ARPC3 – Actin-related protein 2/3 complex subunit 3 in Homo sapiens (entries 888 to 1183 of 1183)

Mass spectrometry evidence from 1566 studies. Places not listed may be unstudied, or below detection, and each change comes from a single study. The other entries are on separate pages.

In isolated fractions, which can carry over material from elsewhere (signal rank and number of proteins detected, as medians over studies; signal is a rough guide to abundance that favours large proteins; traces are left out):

• LoVo cells, extracellular vesicles: no. 250 of 2000 (1 study)
• fibroblasts, cytosol (Homo sapiens with Murine respirovirus): no. 440 of 5900 (1 study)
• blood plasma, extracellular vesicles: no. 200 of 1200 (6 studies, 160 to 580)
• MDA-MB-231 cells, cytosol: no. 390 of 4200 (1 study)
• fibroblasts, organelles: no. 490 of 6700 (1 study)
• MT-2 cells, culture medium (Homo sapiens with human T-lymphotropic virus 1): no. 170 of 830 (1 study)
• HUVEC, culture medium: no. 340 of 3100 (1 study)
• wound fluid, peptide fraction (<30 kDa filtrate): no. 180 of 840 (1 study)
• regulatory T cells, extracellular vesicles: no. 180 of 840 (1 study)
• HL-60 cells, nucleus: no. 270 of 1900 (1 study)
• vascular smooth muscle cells, extracellular vesicles: no. 400 of 3900 (1 study)
• MCF10A cells, extracellular vesicles: no. 300 of 2100 (1 study)
• MCF7 cells, extracellular vesicles: no. 340 of 2600 (1 study)
• NBL-S cells, plasma membrane: no. 460 of 4800 (1 study)
• brain microvascular endothelial cells, extracellular vesicles: no. 260 of 1500 (3 studies, 230 to 400)
• MIA PaCa-2 cells, soluble fraction: no. 300 of 2000 (1 study)
• mesenchymal stromal cells, extracellular vesicles: no. 320 of 2200 (1 study)
• apoptotic bodies, extracellular vesicles: no. 320 of 2200 (1 study)
• Caco-2 cells, culture medium: no. 320 of 2100 (2 studies, 270 to 360)
• BLaER1 cells, chromatin: no. 480 of 4800 (1 study)
• C91/PL cells, virions (Homo sapiens with Human T-lymphotropic virus 1): no. 320 of 2100 (1 study)
• AGS cells, extracellular vesicles: no. 270 of 1400 (1 study)
• pancreatic stellate cells, culture medium: no. 330 of 2100 (1 study)
• fibroblasts, mitochondria-enriched membranes: no. 400 of 3100 (1 study)
• Jurkat cells, extracellular vesicles: no. 400 of 3100 (2 studies, 380 to 420)
• fibroblasts, nucleus: no. 610 of 6600 (1 study)
• LS1034 cells, culture medium: no. 560 of 5700 (1 study)
• RT4 cells, amyloid fraction: no. 270 of 1300 (1 study)
• SW480 cells, culture medium: no. 460 of 3700 (2 studies, 360 to 560)
• fibroblasts, nucleus (Homo sapiens with Murine respirovirus): no. 640 of 6600 (1 study)
• HT-29 cells, culture medium: no. 360 of 2200 (1 study)
• brain, total lysate: no. 260 of 1100 (1 study)
• KE-37 cells, centrosomes: no. 440 of 3000 (1 study)
• HT-29 cells, extracellular vesicles: no. 410 of 2300 (1 study)
• ARPE-19 cells, early endosomes: no. 430 of 2600 (1 study)
• kidney tubulointerstitium, cellular fraction: no. 380 of 2000 (1 study)
• A549 cells, early endosomes (Homo sapiens with Influenza A virus): no. 740 of 7400 (1 study)
• glomerulus, cellular fraction: no. 420 of 2300 (1 study)
• amniotic fluid, extracellular vesicles: no. 510 of 3400 (3 studies, 430 to 760)
• U2OS cells, chromatin: no. 580 of 4400 (2 studies, 580 to 590)
• breast fibroblasts, extracellular vesicles: no. 390 of 1900 (1 study)
• HCT116 cells, culture medium: no. 440 of 2400 (1 study)
• virions (Human betaherpesvirus 5 with Homo sapiens): no. 480 of 2800 (1 study)
• saliva, extracellular vesicles: no. 310 of 1100 (1 study)
• SK-OV-3 cells, extracellular vesicles: no. 320 of 1200 (1 study)
• Caco-2 cells, extracellular vesicles: no. 380 of 1700 (1 study)
• iPSC-derived astrocytes, extracellular vesicles: no. 570 of 3600 (1 study)
• blood plasma, depleted of abundant proteins: no. 440 of 2200 (4 studies, 260 to 640)
• IMR-90 cells, soluble fraction: no. 800 of 7100 (1 study)
• pancreatic ductal adenocarcinoma cells, secretome: no. 530 of 3100 (1 study)
• ARPE-19 cells, extracellular vesicles: no. 400 of 1700 (1 study)
• myotubes, culture medium: no. 490 of 2500 (1 study)
• LoVo cells, culture medium: no. 460 of 2100 (1 study)
• umbilical vein endothelial cells, mitochondria: no. 560 of 2900 (1 study)
• PANC-1 cells, culture medium: no. 550 of 2800 (1 study)
• bronchial epithelial cells, mucus: no. 660 of 4000 (1 study)
• MHCCLM3 cells, extracellular vesicles: no. 400 of 1500 (1 study)
• U2OS cells, mitochondrial membranes: no. 630 of 3600 (1 study)
• keratinocytes, integrin adhesion complexes: no. 400 of 1500 (1 study)
• urine, extracellular vesicles: no. 490 of 2200 (4 studies, 320 to 640)
• angular gyrus, sarkosyl-insoluble fraction: no. 670 of 4000 (1 study)
• MDA-MB-231 cells, culture medium: no. 540 of 2500 (2 studies, 240 to 830)
• aorta, anion exchange late peak: no. 440 of 1700 (1 study)
• MDA-MB-231 cells, extracellular vesicles: no. 490 of 2100 (2 studies, 430 to 550)
• HIPEC cells, extracellular vesicles: no. 520 of 2200 (1 study)
• fetal cortex cerebroids, cellular CHAPS-soluble fraction: no. 570 of 2700 (1 study)
• stomach, ultrafiltrate below 10 kDa: no. 460 of 1700 (1 study)
• MCF7 cells, membrane and organelle fraction: no. 480 of 1800 (1 study)
• breast cancer cell lines, culture medium: no. 430 of 1500 (1 study)
• iPSC-derived astrocytes, extracellular vesicles (Homo sapiens with JC polyomavirus): no. 680 of 3600 (1 study)
• MEG-01 cells, secretome: no. 550 of 2300 (1 study)
• A549 cells, nucleus: no. 440 of 1500 (1 study)
• neuroblastoma xenograft, plasma membrane: no. 750 of 4400 (1 study)
• keratinocytes, culture medium: no. 460 of 1600 (1 study)
• dental pulp stem cells, culture medium: no. 550 of 2300 (1 study)
• HIPEC cells, extracellular vesicles (Homo sapiens with Human betaherpesvirus 5): no. 550 of 2300 (1 study)
• virions (Zaire ebolavirus with Homo sapiens): no. 670 of 3300 (1 study)
• MOLM-14 cells, extracellular vesicles: no. 630 of 2800 (1 study)
• H1299 cells, nuclear inclusions: no. 690 of 3300 (1 study)
• brain microvascular endothelial cells, culture medium: no. 490 of 1700 (1 study)
• COLO 205 cells, culture medium: no. 570 of 2200 (1 study)
• stem cells from human exfoliated deciduous teeth, culture medium: no. 560 of 2100 (1 study)
• fetal cortex cerebroids, soluble ECM fraction: no. 650 of 2800 (1 study)
• MDA-MB-231 cells, nucleus: no. 840 of 4600 (1 study)
• BxPC-3 cells, culture medium: no. 620 of 2600 (1 study)
• NCCIT cells, membranes: no. 720 of 3400 (1 study)
• breast adipose tissue, extracellular vesicles: no. 590 of 2300 (1 study)
• NB-EBC1 cells, plasma membrane: no. 890 of 5000 (1 study)
• glioblastoma cells, culture medium: no. 620 of 2300 (2 studies, 600 to 640)
• A549 cells, late endosomes (Homo sapiens with Influenza A virus): no. 1100 of 7200 (1 study)
• BEAS-2B cells, cytoplasm: no. 810 of 3800 (1 study)
• nasal epithelial cells, mucus: no. 840 of 4000 (1 study)
• DOK cells, migrasomes: no. 640 of 2300 (1 study)
• ascites, extracellular vesicles: no. 730 of 2900 (1 study)
• pancreatic cancer cell lines, culture medium: no. 860 of 4100 (1 study)
• glioblastoma cells, mitochondria-associated membranes: no. 1200 of 7500 (1 study)
• HEK293T cells, REEP5-positive ER membrane vesicles: no. 850 of 3700 (1 study)
• iPSC-derived cortical neurons, insoluble fraction: no. 800 of 3200 (1 study)
• HEK293F cells, nucleus: no. 1000 of 5100 (1 study)
• SK-BR-3 cells, membranes: no. 720 of 2500 (1 study)
• MIA PaCa-2 cells, culture medium: no. 740 of 2600 (2 studies, 730 to 760)
• U2OS cells, nucleus: no. 810 of 3100 (1 study)
• iPSC-derived motor neurons, synaptosomes: no. 860 of 3300 (1 study)
• liver, low-speed pellet: no. 900 of 3600 (1 study)
• SH-SY5Y cells, plasma membrane: no. 1000 of 4600 (1 study)
• HNSCC cell lines, culture medium: no. 830 of 3000 (1 study)
• white matter, extracellular vesicles: no. 900 of 3500 (1 study)
• lung cancer cell lines, culture medium: no. 980 of 4100 (1 study)
• HEK293F cells, cytoplasm: no. 1200 of 5700 (1 study)
• U2OS cells, microtubule-enriched residue: no. 830 of 2800 (1 study)
• 16HBE14o- cells, microvesicles: no. 970 of 3800 (1 study)
• cancer-associated fibroblasts, culture medium: no. 1000 of 4100 (1 study)
• HEK293 cells, soluble fraction: no. 1100 of 4300 (1 study)
• colorectal cancer cell lines, culture medium: no. 1100 of 4100 (1 study)
• NLF cells, plasma membrane: no. 1100 of 4300 (1 study)
• K562 cells, lysosomal insoluble fraction: no. 1000 of 3600 (1 study)
• cerebral cortex, microvessels: no. 1400 of 6100 (1 study)
• HCT116 cells, nucleus: no. 1200 of 4700 (1 study)
• HEK293T cells, microsomes: no. 1400 of 5600 (1 study)
• HEK293 cells, nucleoplasm: no. 1200 of 4000 (1 study)
• cerebral cortex, synaptoneurosomes: no. 1400 of 5400 (1 study)
• NGP cells, plasma membrane: no. 1500 of 5500 (1 study)
• metastatic melanoma tissue, extracellular vesicles: no. 1800 of 6000 (1 study)

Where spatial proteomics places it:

• cytosol: NCI-H1568 cells, NCI-H2009 cells, HFFF2 cells, SGBS adipocytes, SGBS preadipocytes, iNeurons
• actin cytoskeleton: U2OS cells, HEK293 cells
• cytoplasm: MRC-5 cells, fibroblasts

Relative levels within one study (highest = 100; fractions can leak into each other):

• Kupffer cells 100, hepatic stellate cells 38, liver sinusoidal endothelial cells 32, hepatocytes 13
• foreskin fibroblasts 100, embryoid bodies 36, induced pluripotent stem cells 36
• RKO cells 100, HT-29 cells 64, induced pluripotent stem cells 43
• foreskin fibroblasts 100, embryoid bodies 44, embryonic stem cells 42
• foreskin fibroblasts 100, embryoid bodies 61, embryonic stem cells 48
• OCI-AML2 cells 100, MM1 cells 90, THP-1 cells 87, OCI-AML5 cells 87, down to UT-7 cells 32
• RPMI-7951 cells 100, G-361 cells 95, SH-4 cells 82, SK-MEL-1 cells 75, down to A375 cells 45
• TALL-104 cells 100, CCRF-SB cells 57, COG-LL-356h cells 56, COG-LL-394h cells 54, down to HPB-ALL cells 24
• MDA-MB-453 cells extracellular vesicles 100, ZR-75 cells extracellular vesicles 28, MDA-MB-231 cells extracellular vesicles 23, MCF7 cells extracellular vesicles 19
• TT cells 100, SU.86.86 cells 81, COR-L24 cells 45, KYSE-270 cells 42
• AsPC-1 cells 100, Hs 766T cells 74, MIA PaCa-2 cells 52, PL45 cells 43
• foreskin fibroblasts 100, 2102Ep cells 44, embryonic stem cells 38
• HUVEC 100, iPSC-derived endothelial cells 41, induced pluripotent stem cells 11
• fractions of trophectoderm stem cells: extracellular vesicles 100, whole 27
• Jurkat cells 100, CAL-33 cells 75, SK-N-AS cells 65, HEK293T cells 48
• pelvis 100, vertebra 82, skull 49
• stromal vascular fraction 100, white adipose tissue 60, adipocytes 43
• RPE1 cells 100, U2OS cells 57, HCT116 cells 52, HEK293T cells 46
• SNU-387 cells 100, SNU-182 cells 60, Hep3B cells 51, Huh7 cells 44, down to PLC/PRF/5 cells 28
• NCI-H2030 cells 100, SK-MEL-147 cells 97, MCF7 cells 92, NCI-H1975 cells 79, down to K562 cells 30
• AsPC-1 cells 100, HPAC cells 98, PANC-1 cells 54, SW1990 cells 39, down to Panc 10.05 cells 29
• fractions of blood plasma: extracellular vesicles 100
• pancreatic stellate cells 100, PANC-1 and stellate cell co-culture 56, PANC-1 cells 49
• SK-OV-3 cells 100, KURAMOCHI cells 98, ES-2 cells 66, NIH:OVCAR-3 cells 64, down to A2780 cells 40
• gastric tumor tissue immune cells 100, gastric tumor stroma 62, gastric tumor tissue 35
• NOMO-1 cells 100, MOLM-16 cells 75, K562 cells 41
• fractions of HEK293T cells: REEP5-positive ER membrane vesicles 100, microsomes 38, whole 33
• fractions of MDA-MB-231 cells: large extracellular vesicles 100, blebbisomes 78, motile vesicles 61, small extracellular vesicles 50

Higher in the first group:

• PeS-9 (4 µM, 48 h) vs DMSO vehicle — human 22Rv1 prostate cancer cells — 1.5-fold (n=3)
• Entamoeba histolytica infection vs uninfected — 3D intestinal tissue model of human colon — quantified only in infected (n=3)
• activated platelet-rich plasma vs platelet-poor plasma — blood plasma fractions of elderly patients after depletion of abundant proteins — 20-fold (n=32)
• triple-negative breast tumor vs matched adjacent non-tumor tissue — surgically resected breast tissue from patients with triple-negative breast cancer — 1.7-fold (n=9)
• SARS-CoV-2 infection (24 h) vs mock — human Calu-3 cells — 1.3-fold (n=3)
• hESC-macrophage engraftment vs no macrophages, day 3 — engineered cardiac microtissues from human embryonic stem cell-derived cardiomyocytes and fibroblasts — 1.6-fold (n=7)
• day 70 vs day 0 of differentiation — human cerebral organoids derived from stem cells — 1.4-fold (n=4)
• day 120 vs day 0 of differentiation — human cerebral organoids derived from stem cells — 1.4-fold (n=4)
• neoplastic parenchyma vs histologically healthy acinar parenchyma — microdissected parenchymal regions of pancreas from pancreatic ductal adenocarcinoma patients — 1.6-fold (n=9)
• gefitinib-resistant HCC827/GR vs parental HCC827 — human HCC827 lung adenocarcinoma cells — 1.6-fold (n=3)
• MG132 vs DMSO in cysteine-free medium — human HEK293T cells — 2.1-fold (n=4)
• miR-940 overexpression vs control pre-miR transfection — human HT-1080 fibrosarcoma cells — 1.5-fold (n=4)
• day 7 vs day 0 of differentiation — human imBMEP-A immortalized bone marrow erythroid progenitor cells — 2.2-fold (n=8)
• Inflachromene (5 days) vs untreated — proliferative early-passage human IMR90 lung fibroblasts — 1.7-fold (n=3)
• day 12 vs day 0 of neuronal differentiation — H9 human embryonic stem cells differentiating into induced neurons by NGN2 induction — 1.4-fold (n=2)
• 9 days of differentiation vs undifferentiated iPSCs — human iPSC-derived NGN2-induced glial-free excitatory neurons (igNeurons) differentiated from iPSCs — 2-fold (n=3)
• day 40 neurons vs undifferentiated iPSCs — human iPSC-derived NGN2-induced glial-free excitatory neurons (igNeurons) differentiated from iPSCs — 1.9-fold (n=3)
• Crohn's disease vs healthy control — intestinal biopsies (ileum or colon) from newly diagnosed, treatment-naive patients and healthy controls — 1.6-fold (n=67)
• iPSC-derived endothelial cells (day 21) vs undifferentiated iPSCs — human iPSC-derived endothelial cells vs human induced pluripotent stem cells — 3.6-fold (n=3)
• day 17 of differentiation vs day 0 — human induced pluripotent stem cells differentiated into keratinocytes in culture — 2.3-fold (n=5)
• day 10 of neuronal differentiation vs undifferentiated iPSCs — human KOLF2.1J iPSCs differentiated into neurons in culture — 1.8-fold (n=5)
• day 14 of neuronal differentiation vs undifferentiated iPSCs — human KOLF2.1J iPSCs differentiated into neurons in culture — 2.7-fold (n=5)
• day 4 of differentiation vs day 0 iPSCs — human Ff-I01 iPSCs differentiated into hepatocyte-like cells in 2D culture — 1.6-fold (n=2)
• day 7 of differentiation vs day 0 iPSCs — human Ff-I01 iPSCs differentiated into hepatocyte-like cells in 2D culture — 1.6-fold (n=3)
• day 9 of differentiation vs day 0 iPSCs — human Ff-I01 iPSCs differentiated into hepatocyte-like cells in 2D culture — 1.4-fold (n=3)
• day 13 of differentiation vs day 0 iPSCs — human Ff-I01 iPSCs differentiated into hepatocyte-like cells in 2D culture — 1.9-fold (n=3); this study has 2 more such comparisons
• apical-out suspension culture vs Matrigel culture, both in differentiation medium for 6 days — human jejunal enteroids derived from adult stem cells — 1.9-fold (n=4)
• PMA vs untreated, in SNORD91A-inactivated cells — human K562 cells with SNORD91A gene inactivated — 1.6-fold (n=4)
• day 34 vs day 22 of differentiation — kidney organoids differentiated from human induced pluripotent stem cells — 1.5-fold (n=3)
• lymphocyte-rich hepatocellular carcinoma vs adjacent normal tissue — formalin-fixed paraffin-embedded liver tissue from patients with hepatocellular carcinoma — 1.7-fold (n=13)
• severe alcohol-related hepatitis vs healthy liver — RIPA-soluble protein fraction of human liver tissue — 1.7-fold (n=11)
• day 15 of differentiation vs day 0, wild type — human LUHMES cells differentiated towards neurons in culture — 2.3-fold (n=3)
• palbociclib (7 days) vs DMSO, in serum-containing medium — human MDA-MB-231 breast cancer cells — 1.4-fold (n=2)
• palbociclib (7 days) vs DMSO, serum-free medium for the last 24 h — human MDA-MB-231 breast cancer cells — 1.4-fold (n=3)
• palbociclib (7 days) vs DMSO — serum-free culture medium of human MDA-MB-231 breast cancer cells — 1.5-fold (n=3)
• wild-type COX4I1 cDNA vs empty vector — mitochondria isolated from COX4I1-knockout human MOLM-13 leukemia cells — 1.4-fold (n=3)
• PAR2 agonist AC 264613 (100 µM, 3 h) vs untreated — neutrophil extracellular traps released by human blood neutrophils — 4.6-fold (n=3)
• pancreatic ductal adenocarcinoma vs normal — formalin-fixed paraffin-embedded pancreas tissue from people — 2.2-fold (n=9)
• day 59 duct-like organoids vs day 13 pancreatic progenitors — pancreatic cells differentiated in vitro from human embryonic stem cell line HUES8 — 1.3-fold (n=3)
• formic acid vs water resuspension of the pellet — proteinase K-resistant amyloid-enriched pellet from human RT4 bladder cancer cells — 3.4-fold (n=3)
• 7 days after wounding vs 1 day after wounding — full-thickness skin biopsies from leg wounds of healthy older adults — 1.5-fold (n=14)
• periprosthetic joint infection vs non-infectious arthroplasty failure — sonicate fluid from arthroplasty components removed at revision surgery from people — 1.7-fold (n=24)
• postoperative leakage vs no leakage, day 3 after surgery — postoperative abdominal drain fluid from patients after pancreatic surgery — 2-fold (n=14)
• CKD stage 5 vs CKD stage 1 — urine of adult people — 7.3-fold (n=9)
• RAD23B siRNA vs non-targeting control siRNA, in etoposide-induced senescent cells — human WI-38 fibroblasts made senescent by etoposide treatment — 1.5-fold (n=4)

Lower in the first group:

• dBET6-resistant vs parental — human A1847 ovarian cancer cells — 3.8-fold (n=4)
• thalidomide-degrader-resistant vs parental — human A1847 ovarian cancer cells — 2-fold (n=4)
• TYW2 knockout vs wild type — human A375 melanoma cells — 1.8-fold (n=6)
• HIV-1 and SARS-CoV-2 co-infection vs mock — primary human brain astrocytes cultured from healthy cortical tissue — 1.4-fold (n=3)
• EBV infection (2 days) vs uninfected — primary B cells isolated from human peripheral blood and cultured — 1.6-fold (n=3)
• EBV infection (4 days) vs uninfected — primary B cells isolated from human peripheral blood and cultured — 2-fold (n=3)
• EBV infection (7 days) vs uninfected — primary B cells isolated from human peripheral blood and cultured — 2.1-fold (n=3)
• EBV infection (14 days) vs uninfected — primary B cells isolated from human peripheral blood and cultured — 2-fold (n=3)
• EBV infection (28 days) vs uninfected — primary B cells isolated from human peripheral blood and cultured — 2.1-fold (n=3)
• 3D culture vs 2D culture — human C3A hepatocellular carcinoma cells — 1.5-fold (n=3)
• 30 days of differentiation vs undifferentiated stem cells — human neocortex-derived neuroepithelial stem cell cultures — 2-fold (n=3)
• 60 days of differentiation vs undifferentiated stem cells — human neocortex-derived neuroepithelial stem cell cultures — 2-fold (n=3)
• 90 days of differentiation vs undifferentiated stem cells — human neocortex-derived neuroepithelial stem cell cultures — 1.9-fold (n=3)
• rosiglitazone vs solvent control — adipocytes differentiated in culture from stromal vascular fraction cells of human subcutaneous adipose tissue — 1.5-fold (n=7)
• 50 µM mitragynine (24 h) vs DMSO vehicle — human HT-29 colorectal adenocarcinoma cells — 1.5-fold (n=5)
• MERS-CoV infection (24 h) vs mock — human Huh7 hepatoma cells — 1.4-fold (n=3)
• iPSC 201B7 vs parental dermal fibroblasts — human induced pluripotent stem cells 201B7 vs human dermal fibroblasts HDF1388 in culture — 3.8-fold (n=3)
• chronic BRAF-inhibitor resistant vs parental, both DMSO-treated — human K029A melanoma cells — 1.4-fold (n=3)
• ATP6V1E1 knockdown vs non-targeting control — lysosomes isolated by Lyso-IP from human K562 CRISPRi cells (total lysosomal extract) — 1.5-fold (n=3)
• differentiation day 1 (24 h) vs proliferating myoblasts (day -1) — immortalized human KM155C25 skeletal muscle satellite cells — 1.4-fold (n=3)
• differentiation day 2 (48 h) vs proliferating myoblasts (day -1) — immortalized human KM155C25 skeletal muscle satellite cells — 1.4-fold (n=3)
• differentiation day 3 (72 h) vs proliferating myoblasts (day -1) — immortalized human KM155C25 skeletal muscle satellite cells — 2.3-fold (n=3)
• differentiation day 4 (96 h) vs proliferating myoblasts (day -1) — immortalized human KM155C25 skeletal muscle satellite cells — 2.5-fold (n=3)
• hepatocellular carcinoma vs intrahepatic cholangiocarcinoma on normal liver — fresh-frozen tumour tissue from patients with liver or bile duct cancers — 1.9-fold (n=6)
• LNCaP prostate cancer cells vs benign RWPE-1 cells, both in MEM — human LNCaP prostate cancer cells vs human RWPE-1 benign prostate epithelial cells — 1.7-fold (n=3)
• co-culture with neural progenitor cells vs spheroids alone — human MCF-7 breast cancer cells FACS-sorted from 3D spheroids — 1.6-fold (n=4)
• 500 nM brequinar (7 days) vs DMSO — human PaTu-8902 pancreatic cancer cells — 3.1-fold (n=3)
• leiomyosarcoma vs undifferentiated pleomorphic sarcoma — formalin-fixed paraffin-embedded soft tissue sarcoma tumours from patients — 1.6-fold (n=10)
• synovial sarcoma vs undifferentiated pleomorphic sarcoma — formalin-fixed paraffin-embedded soft tissue sarcoma tumours from patients — 1.9-fold (n=8)
• MZ1-resistant vs parental — human SUM159 breast cancer cells — 1.5-fold (n=4)
• chronic vs acute stimulation at day 6 — in vitro stimulated primary human T cells — 1.8-fold (n=3)
• U266 EVs vs MM.1s EVs — extracellular vesicles from human U266 multiple myeloma cells vs extracellular vesicles from human MM.1s multiple myeloma cells — 2.2-fold (n=3)
• TNF plus Smac mimetic plus IDN-6556 (3 h) vs untreated — culture supernatant of human U937 cells — 2.5-fold (n=4)
• reconditioning with whole blood vs decellularized — tissue-engineered human veins — 1.3-fold (n=15)

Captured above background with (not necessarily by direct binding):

• FLAG-AK2 pull-down vs empty vector pull-down, both SDA crosslinked in cells — anti-FLAG pull-downs from human 293 cells transfected with FLAG-AK2 vs anti-FLAG pull-downs from human 293 cells transfected with empty vector — 2.3-fold (n=3)
• NCAP-GFP-His pull-down vs GFP-His alone, both after 100 µM arsenite for 1 h — anti-His pull-downs from human A549 lung carcinoma cells transfected with GFP-His-tagged constructs — 2.4-fold (n=3)
• StcE E447D pull-down vs unenriched lysate — StcE E447D mucin pull-downs from human Capan-2 pancreatic cancer cell lysate vs human Capan-2 pancreatic cancer cell lysate — 21-fold (n=3)
• FLAG-BGRL pull-down vs empty vector — anti-FLAG pull-downs from human HCT116 cells — 2.3-fold (n=6)
• nsp1-BioID2 pull-down vs BioID2-HA control pull-down — streptavidin pull-downs of biotinylated proteins from human HEK293 cells expressing BioID2 fusions — 5.7-fold (n=2)
• hydroxylamine-treated (S-palmitoylated protein enrichment) vs no hydroxylamine control — acyl-biotin exchange streptavidin pull-downs from human HEK293 cells — quantified only in hydroxylamine (n=4)
• TMEM192-3xHA vs TMEM192-2xFLAG IP, in parental cells — lysosome immunoprecipitations from human 293T cells expressing tagged TMEM192 — 3.2-fold (n=4)
• anti-GFP vs anti-IgG pull-down, cells expressing GFP — immunoprecipitates from human HEK293T cells — quantified only in anti-GFP, GFP (n=3)
• MCP-MLLx3-HSF1 pull-down vs unfused MCP pull-down — anti-FLAG pull-downs from human HEK293T cells expressing dCas9 and a CXCR4-targeting gRNA — quantified only in MLLx3-HSF1 (n=4)
• MCP-VIRF2-ICP4-11-MLLx3 pull-down vs unfused MCP pull-down — anti-FLAG pull-downs from human HEK293T cells expressing dCas9 and a CXCR4-targeting gRNA — quantified only in VIRF2-ICP4-MLLx3 (n=4)
• FLAG-BGRL pull-down vs empty vector — anti-FLAG pull-downs from human HKE3 cells — 2.9-fold (n=8)
• ArpC5-GFP pull-down vs GFP alone, not infected — anti-GFP pull-downs from hTERT-immortalized human umbilical vein endothelial cells — quantified only in ArpC5, uninfected (n=3, technical repeats)
• ArpC5-GFP pull-down vs GFP alone, infected with Neisseria meningitidis — anti-GFP pull-downs from hTERT-immortalized human umbilical vein endothelial cells — quantified only in ArpC5, infected (n=3, technical repeats)
• anti-AAK1 IP from wild-type vs AAK1 knockout cells — anti-AAK1 immunoprecipitates from human hTERT RPE1 cells — 8.1-fold (n=4)
• StcE E447D pull-down vs unenriched lysate — StcE E447D mucin pull-downs from human K562 leukemia cell lysate vs human K562 leukemia cell lysate — 42-fold (n=3)
• 3D spheroids (tumor-initiating cell enriched) vs 2D culture — human L3.6sl pancreatic cancer cells — 1.8-fold (n=2)
• StcE E447D pull-down vs unenriched lysate — StcE E447D mucin pull-downs from human OVCAR-3 ovarian cancer cell lysate vs human OVCAR-3 ovarian cancer cell lysate — 64-fold (n=3)
• probe 2 vs Navtemadlin alone without probe — streptavidin-enriched proteins from human SJSA-1 cells photo-crosslinked with clickable probes — 2-fold (n=4)
• OB-b3 probe vs parent compound OB-b alone — streptavidin-type (NeutrAvidin) enrichment of probe-labelled proteins from human SJSA-1 cells — quantified only in probe (n=4)
• StcE E447D pull-down vs unenriched lysate — StcE E447D mucin pull-downs from human SK-BR-3 breast cancer cell lysate vs human SK-BR-3 breast cancer cell lysate — 60-fold (n=3)

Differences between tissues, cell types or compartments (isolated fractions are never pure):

• embryonal carcinoma cells vs foreskin fibroblasts — Homo sapiens — 2-fold lower (n=3)
• primary adipocytes vs stromal vascular fraction — Homo sapiens — 2.4-fold lower (n=7)
• immune-enriched vs tumor-enriched cellular neighborhood — archival FFPE triple-negative breast cancer tissue, laser-microdissected cellular neighborhoods — 2.3-fold higher (n=4)
• cancer-associated fibroblasts vs cancer cell lines — Homo sapiens — 1.6-fold higher (n=3)
• nucleus vs cytosol, resting cells — Homo sapiens CD4+ T cells — 2.4-fold lower (n=3)
• membrane/organelle fraction vs cytosol, resting cells — Homo sapiens CD4+ T cells — 3-fold lower (n=3)
• exomeres vs extracellular vesicle pellet, 2D culture — conditioned medium of human DiFi colorectal cancer cells — 3-fold higher (n=3)
• embryonic stem cells vs foreskin fibroblasts — Homo sapiens — 2.6-fold lower (n=3)
• fibroblasts vs iPSCs — Homo sapiens — 2.8-fold higher (n=3)
• foreskin fibroblasts vs H9 embryonic stem cells — Homo sapiens — 2.3-fold higher (n=3)
• foreskin fibroblasts vs HS980 embryonic stem cells — Homo sapiens — 2.1-fold higher (n=3)
• nuclear vs cytoplasmic fraction, mock-infected — Homo sapiens foreskin fibroblasts — 2.9-fold higher (n=3)
• tumor cell regions vs cancer-associated fibroblast regions — Homo sapiens — 1.7-fold lower (n=3)
• hepatic stellate cells vs hepatocytes — Homo sapiens — 3.1-fold higher (n=3)
• HT-29 cells vs iPSCs — Homo sapiens — 1.5-fold higher (n=3)
• HUVECs vs iPSCs — Homo sapiens — 8.4-fold higher (n=3)
• neurites vs somata, wild-type ZNF804A — Homo sapiens iPSC-derived cortical neurons — 1.8-fold higher (n=5)
• 100,000 g pellet vs 10,000 g pellet — extracellular vesicles from conditioned medium of human Jurkat cells — 1.9-fold higher (n=3)
• KURAMOCHI vs OVSAHO cells — Homo sapiens — 1.9-fold higher (n=6)
• KURAMOCHI vs NIHOVCAR3 cells — Homo sapiens — 1.5-fold higher (n=6)
• KURAMOCHI vs CAOV3 cells — Homo sapiens — 1.6-fold higher (n=6)
• low-density vs normal-density neutrophils, both from G-CSF-treated donors — Homo sapiens — 1.8-fold lower (n=6)
• MCF-7 vs HEK293 cells — Homo sapiens — 2.3-fold higher (n=3)
• MDA-MB-453 exosomes vs MCF7 exosomes — Homo sapiens extracellular vesicles — 5.2-fold higher (n=4)
• hSYN1::dTomato+ neurons vs SOX2::EGFP+ progenitors at day 60 — Homo sapiens — 1.3-fold higher (n=3)
• hSYN1::dTomato+ neurons vs SOX2::EGFP+ progenitors at day 90 — Homo sapiens — 1.3-fold higher (n=3)
• large EVs vs small EVs, both from non-demented controls — Homo sapiens prefrontal cortex — 5.3-fold lower (n=3, technical repeats)
• RKO cells vs iPSCs — Homo sapiens — 2.3-fold higher (n=3)
• skull vs pelvis — Homo sapiens — 2-fold lower (n=15)
• skull vs vertebra — Homo sapiens — 1.7-fold lower (n=15)
• small extracellular vesicles vs cell lysate — human SW480 colorectal cancer cells — 6.3-fold higher (n=3)
• large extracellular vesicles vs cell lysate — human SW480 colorectal cancer cells — 6.4-fold higher (n=3)
• small membrane-bound remnants vs cell lysate — human SW480 colorectal cancer cells — 2.6-fold higher (n=3)
• small extracellular vesicles vs cell lysate — human SW620 colorectal cancer cells — 8.2-fold higher (n=3)
• large extracellular vesicles vs cell lysate — human SW620 colorectal cancer cells — 7.9-fold higher (n=3)
• small membrane-bound remnants vs cell lysate — human SW620 colorectal cancer cells — 2.9-fold higher (n=3)
• extracellular vesicles vs whole cell lysate — Homo sapiens trophectoderm stem cells — 3.3-fold higher (n=6)
• whole adipose tissue vs stromal vascular fraction — Homo sapiens — 1.6-fold lower (n=7)

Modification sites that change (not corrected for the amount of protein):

• K171 ubiquitination (GlyGly-Lys) (O15145): SARS-CoV-2 infection (24 h) vs mock — human A549-ACE2 cells — 1.7-fold lower (n=4)
• S174 phosphorylation (O15145): USP7 inhibitor (4 h) vs untreated — human retinal pigment epithelial cells — 1.7-fold higher (n=2)
• Y47 phosphotyrosine (O15145): CRP-XL (10 µg/ml, 5 min) vs resting — washed blood platelets from healthy adult volunteers — 2-fold lower (n=5)
• Y47 phosphotyrosine (O15145): ETC-159 (56 h) vs vehicle — orthotopic xenograft tumours of human HPAF-II pancreatic cancer cells in NSG mice — 2.1-fold higher (n=5)